== Trypanosoma brucei Tb927.7.1100 (hypothetical protein, conserved) ==

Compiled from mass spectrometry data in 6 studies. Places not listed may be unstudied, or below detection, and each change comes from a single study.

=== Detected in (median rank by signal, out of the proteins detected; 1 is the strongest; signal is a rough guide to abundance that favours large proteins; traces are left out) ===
bloodstream form; #1600 of 3900 (1 study)
cultured cells; #1900 of 3700 (4 studies, 1300 to 2500)

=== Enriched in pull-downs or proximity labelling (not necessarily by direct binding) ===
Y14-TurboID pull-down vs parental control, in streptavidin pull-downs from soluble fraction of Trypanosoma brucei procyclic cells: quantified only in Y14 (n=2)